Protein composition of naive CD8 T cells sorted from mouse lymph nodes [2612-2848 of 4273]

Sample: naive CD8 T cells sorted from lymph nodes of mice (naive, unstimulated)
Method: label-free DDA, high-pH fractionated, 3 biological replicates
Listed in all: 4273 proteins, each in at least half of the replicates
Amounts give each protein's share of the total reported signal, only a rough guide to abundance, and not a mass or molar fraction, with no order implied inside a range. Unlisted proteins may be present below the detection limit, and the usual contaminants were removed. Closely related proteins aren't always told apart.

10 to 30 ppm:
Abi3 (ABI gene family member 3)
Acadsb (Short/branched chain specific acyl-CoA dehydrogenase, mitochondrial)
Acp5 (Tartrate-resistant acid phosphatase type 5)
Adam10 (Disintegrin and metalloproteinase domain-containing protein 10)
Akr1c13 (Aldo-keto reductase family 1 member C13)
Akt1 (RAC-alpha serine/threonine-protein kinase)
Amdhd2 (N-acetylglucosamine-6-phosphate deacetylase)
Anapc4 (Anaphase-promoting complex subunit 4)
Ankrd17 (Ankyrin repeat domain-containing protein 17)
Arfgef1 (Brefeldin A-inhibited guanine nucleotide-exchange protein 1)
Arid4b (AT-rich interactive domain-containing protein 4B)
Arl14ep (ARL14 effector protein)
Asf1a (Histone chaperone ASF1A)
Aspscr1 (Tether containing UBX domain for GLUT4)
Atf7ip (Activating transcription factor 7-interacting protein 1)
Atp2b1 (Plasma membrane calcium-transporting ATPase 1)
Baz1a (Bromodomain adjacent to zinc finger domain protein 1A)
Brd8 (Bromodomain-containing protein 8)
Brd9 (Bromodomain-containing protein 9)
Bri3bp (BRI3-binding protein)
Brpf1 (Peregrin)
Bud13 (BUD13 homolog)
Camk1d (Calcium/calmodulin-dependent protein kinase type 1D)
Carm1 (Histone-arginine methyltransferase CARM1)
Cbll1 (E3 ubiquitin-protein ligase Hakai)
Ccdc137 (Coiled-coil domain-containing protein 137)
Ccdc22 (Coiled-coil domain-containing protein 22)
Ccdc88c (Protein Daple)
Ccnl2 (Cyclin-L2)
Cdc23 (Cell division cycle protein 23 homolog)
Cdipt (CDP-diacylglycerol--inositol 3-phosphatidyltransferase)
Cdk5rap2 (CDK5 regulatory subunit-associated protein 2)
Cdk9 (Cyclin-dependent kinase 9)
Cep350 (Centrosome-associated protein 350)
Cep43 (Centrosomal protein 43)
Cert1 (Ceramide transfer protein)
Cfap20 (Cilia- and flagella-associated protein 20)
Champ1 (Chromosome alignment-maintaining phosphoprotein 1)
Chmp3 (Charged multivesicular body protein 3)
Ciz1 (CDKN1A interacting zinc finger protein 1)
Clptm1l (Lipid scramblase CLPTM1L)
Cmss1 (Protein CMSS1)
Cmtm7 (CKLF-like MARVEL transmembrane domain-containing protein 7)
Coasy (Bifunctional coenzyme A synthase)
Crot (Peroxisomal carnitine O-octanoyltransferase)
Cryzl1 (Quinone oxidoreductase-like protein 1)
Csnk1d (Casein kinase I isoform delta)
Cwc25 (Pre-mRNA-splicing factor CWC25 homolog)
Cyb561d2 (Transmembrane reductase CYB561D2)
Dcun1d1 (DCN1-like protein 1)
Ddb2 (DNA damage-binding protein 2)
Ddx49 (Probable ATP-dependent RNA helicase DDX49)
Dennd4b (DENN domain-containing protein 4B)
Dis3l (DIS3-like exonuclease 1)
Dnaaf10 (Dynein axonemal assembly factor 10)
Dnajc10 (DnaJ homolog subfamily C member 10)
Dnajc11 (DnaJ homolog subfamily C member 11)
Efr3a (Protein EFR3 homolog A)
Eif2b1 (Translation initiation factor eIF2B subunit alpha)
Emc7 (Endoplasmic reticulum membrane protein complex subunit 7)
Engase (Cytosolic endo-beta-N-acetylglucosaminidase)
Entpd5 (Ectonucleoside triphosphate diphosphohydrolase 5)
Eps15 (Epidermal growth factor receptor substrate 15)
Erbin (Erbin)
Ercc3 (General transcription and DNA repair factor IIH helicase/translocase subunit XPB)
Exoc7 (Exocyst complex component 7)
Exoc8 (Exocyst complex component 8)
Fam32a (Protein FAM32A)
Far1 (Fatty acyl-CoA reductase 1)
Fkbp8 (Peptidyl-prolyl cis-trans isomerase FKBP8)
Fli1 (Friend leukemia integration 1 transcription factor)
Fntb (Protein farnesyltransferase subunit beta)
Gabpb1 (GA-binding protein subunit beta-1)
Gbp3 (Guanylate-binding protein 3)
Gcdh (Glutaryl-CoA dehydrogenase, mitochondrial)
Gemin5 (Gem-associated protein 5)
Gfm1 (Elongation factor G, mitochondrial)
Gfm2 (Ribosome-releasing factor 2, mitochondrial)
Golgb1 (Golgin B1)
Gopc (Golgi-associated PDZ and coiled-coil motif-containing protein)
Gpatch8 (G patch domain-containing protein 8)
Gtf3c5 (General transcription factor 3C polypeptide 5)
H2ax (Histone H2AX)
Hgs (Hepatocyte growth factor-regulated tyrosine kinase substrate)
Hip1r (Huntingtin-interacting protein 1-related protein)
Hmgxb4 (High mobility group protein 2-like 1)
Hsd17b8 ((3R)-3-hydroxyacyl-CoA dehydrogenase)
Hypk (Huntingtin-interacting protein K)
Igbp1 (Immunoglobulin-binding protein 1)
Ighmbp2 (DNA-binding protein SMUBP-2)
Ing5 (Inhibitor of growth protein 5)
Ints14 (Integrator complex subunit 14)
Ints8 (Integrator complex subunit 8)
Irak4 (Interleukin-1 receptor-associated kinase 4)
Itga4 (Integrin alpha-4)
Itpr1 (Inositol 1,4,5-trisphosphate-gated calcium channel ITPR1)
Kpna6 (Importin subunit alpha-7)
Lamtor3 (Ragulator complex protein LAMTOR3)
Larp4b (La-related protein 4B)
Lrpap1 (Alpha-2-macroglobulin receptor-associated protein)
LRWD1 (Leucine-rich repeat and WD repeat-containing protein 1)
Lsm12 (Protein LSM12)
Ltn1 (E3 ubiquitin-protein ligase listerin)
Map2k3 (Dual specificity mitogen-activated protein kinase kinase 3)
Map2k4 (Dual specificity mitogen-activated protein kinase kinase 4)
Mapkapk2 (MAP kinase-activated protein kinase 2)
Mia3 (Transport and Golgi organization protein 1 homolog)
Mlh1 (DNA mismatch repair protein Mlh1)
Mrpl19 (Large ribosomal subunit protein bL19m)
Msi2 (RNA-binding protein Musashi homolog 2)
Myl12a (Myosin, light chain 12A, regulatory, non-sarcomeric)
Nadk2 (NAD kinase 2, mitochondrial)
Naxd (ATP-dependent (S)-NAD(P)H-hydrate dehydratase)
Nbeal2 (Neurobeachin-like protein 2)
Ndrg3 (Protein NDRG3)
Ndufs5 (NADH dehydrogenase [ubiquinone] iron-sulfur protein 5)
Ndufs6 (NADH dehydrogenase [ubiquinone] iron-sulfur protein 6, mitochondrial)
Neil1 (Endonuclease 8-like 1)
Nelfcd (Negative elongation factor D)
Nisch (Nischarin)
Nkrf (NF-kappa-B-repressing factor)
Nol9 (Polynucleotide 5'-hydroxyl-kinase NOL9)
Nrbp1 (Nuclear receptor-binding protein)
Nt5c2 (Cytosolic purine 5'-nucleotidase)
Nudt16 (U8 snoRNA-decapping enzyme)
Nup62 (Nuclear pore glycoprotein p62)
Oxsm (3-oxoacyl-[acyl-carrier-protein] synthase, mitochondrial)
Papss1 (Bifunctional 3'-phosphoadenosine 5'-phosphosulfate synthase 1)
Parp2 (Poly [ADP-ribose] polymerase 2)
Pdcd2 (Programmed cell death protein 2)
Peli1 (E3 ubiquitin-protein ligase pellino homolog 1)
Pfkfb3 (6-phosphofructo-2-kinase/fructose-2, 6-biphosphatase 3 splice variant 4)
Pgrmc2 (Membrane-associated progesterone receptor component 2)
Phf23 (PHD finger protein 23)
Pi4ka (Phosphatidylinositol 4-kinase alpha)
Pigk (GPI-anchor transamidase)
Plcb2 (1-phosphatidylinositol 4,5-bisphosphate phosphodiesterase beta-2)
Pnisr (Arginine/serine-rich protein PNISR)
Pold2 (DNA polymerase delta subunit 2)
Polr1b (DNA-directed RNA polymerase I subunit RPA2)
Polr1f (DNA-directed RNA polymerase I subunit RPA43)
Ppig (Peptidyl-prolyl cis-trans isomerase G)
Ppt1 (Palmitoyl-protein thioesterase 1)
Prkrip1 (PRKR-interacting protein 1)
Prorsd1 (Prolyl-tRNA synthetase associated domain-containing protein 1)
Ptgr3 (Prostaglandin reductase-3)
Pum1 (Pumilio homolog 1)
Rab27a (Ras-related protein Rab-27A)
Rad54l2 (Helicase ARIP4)
Rbck1 (RanBP-type and C3HC4-type zinc finger-containing protein 1)
Rbm4 (RNA-binding protein 4)
Rbpj (Recombining binding protein suppressor of hairless)
Rcsd1 (CapZ-interacting protein)
Recql (ATP-dependent DNA helicase Q1)
Rexo2 (Oligoribonuclease, mitochondrial)
Rfc4 (Replication factor C subunit 4)
Rif1 (Telomere-associated protein RIF1)
Rmdn3 (Regulator of microtubule dynamics protein 3)
Rnf31 (E3 ubiquitin-protein ligase RNF31)
Rpap3 (RNA polymerase II-associated protein 3)
Rps6ka4 (Ribosomal protein S6 kinase alpha-4)
Rpusd2 (Pseudouridylate synthase RPUSD2)
Rrp8 (Ribosomal RNA-processing protein 8)
Rsbn1l (Round spermatid basic protein 1-like)
Rsrc2 (Arginine/serine-rich coiled-coil protein 2)
Sdhc (Succinate dehydrogenase cytochrome b560 subunit, mitochondrial)
Senp1 (Sentrin-specific protease 1)
Sfr1 (Swi5-dependent recombination DNA repair protein 1 homolog)
Sgpp1 (Sphingosine-1-phosphate phosphatase 1)
Skic2 (Superkiller complex protein 2)
Slc28a2 (Sodium/nucleoside cotransporter 2)
Slc38a1 (Sodium-coupled neutral amino acid symporter 1)
Slx9 (Ribosome biogenesis protein SLX9 homolog)
Snip1 (Smad nuclear-interacting protein 1)
Snu13 (NHP2-like protein 1)
Spcs3 (Signal peptidase complex subunit 3)
Sqor (Sulfide:quinone oxidoreductase, mitochondrial)
Sqstm1 (Sequestosome-1)
Srek1 (Splicing regulatory glutamine/lysine-rich protein 1)
Srp14 (Signal recognition particle 14 kDa protein)
Srpk2 (SRSF protein kinase 2)
Srpra (Signal recognition particle receptor subunit alpha)
Srsf9 (Serine/arginine-rich splicing factor 9)
Stam2 (Signal transducing adapter molecule 2)
Stx6 (Syntaxin-6)
Sugp1 (SURP and G-patch domain-containing protein 1)
Synj1 (Synaptojanin-1)
Taco1 (Translational activator of cytochrome c oxidase 1)
Taf1 (Transcription initiation factor TFIID subunit 1)
Tamm41 (Phosphatidate cytidylyltransferase, mitochondrial)
Tasor (Protein TASOR)
Tbk1 (Serine/threonine-protein kinase TBK1)
Tcf7 (Transcription factor 7)
Thap12 (52 kDa repressor of the inhibitor of the protein kinase)
Tia1 (Cytotoxic granule associated RNA binding protein TIA1)
Tmem160 (Transmembrane protein 160)
Tmem165 (Putative divalent cation/proton antiporter TMEM165)
Tmem33 (Transmembrane protein 33)
Tmx2 (Thioredoxin-related transmembrane protein 2)
Top3b (DNA topoisomerase 3-beta-1)
Tp53rkb (EKC/KEOPS complex subunit Tp53rkb)
Tradd (Tumor necrosis factor receptor type 1-associated DEATH domain protein)
Trappc11 (Trafficking protein particle complex subunit 11)
Trappc9 (Trafficking protein particle complex subunit 9)
Trmt11 (tRNA (guanine(10)-N(2))-methyltransferase TRMT11)
Trmt5 (tRNA (guanine(37)-N(1))-methyltransferase)
Trmt61a (tRNA (adenine(58)-N(1))-methyltransferase catalytic subunit TRMT61A)
Trpv2 (Transient receptor potential cation channel subfamily V member 2)
Tssc4 (U5 small nuclear ribonucleoprotein TSSC4)
Ttc1 (Tetratricopeptide repeat protein 1)
Tubgcp3 (Gamma-tubulin complex component 3)
Tut7 (Terminal uridylyltransferase 7)
Txndc5 (Thioredoxin domain-containing protein 5)
Ubac2 (Ubiquitin-associated domain-containing protein 2)
Ube2z (Ubiquitin-conjugating enzyme E2 Z)
Ublcp1 (Ubiquitin-like domain-containing CTD phosphatase 1)
Upf3b (UPF3 regulator of nonsense transcripts homolog B (yeast))
Uqcrb (Cytochrome b-c1 complex subunit 7)
Usp10 (Ubiquitin carboxyl-terminal hydrolase 10)
Usp25 (Ubiquitin carboxyl-terminal hydrolase 25)
Usp48 (Ubiquitin carboxyl-terminal hydrolase 48)
Vamp3 (Vesicle-associated membrane protein 3)
Vapb (Vesicle-associated membrane protein-associated protein B)
Vipas39 (Spermatogenesis-defective protein 39 homolog)
Vps33b (Vacuolar protein sorting-associated protein 33B)
Vps41 (Vacuolar protein sorting-associated protein 41 homolog)
Vps4a (Vacuolar protein sorting-associated protein 4A)
Vsir (V-type immunoglobulin domain-containing suppressor of T-cell activation)
Vta1 (Vacuolar protein sorting-associated protein VTA1 homolog)
Wdr37 (WD repeat-containing protein 37)
Wdr4 (tRNA (guanine-N(7)-)-methyltransferase non-catalytic subunit WDR4)
Wdr74 (WD repeat-containing protein 74)
Yars2 (Tyrosine--tRNA ligase, mitochondrial)
Zbtb11 (Zinc finger and BTB domain-containing protein 11)
Zmynd8 (Zinc finger, MYND-type containing 8)
Znf865 (Zinc finger protein 865)
Znfx1 (NFX1-type zinc finger-containing protein 1)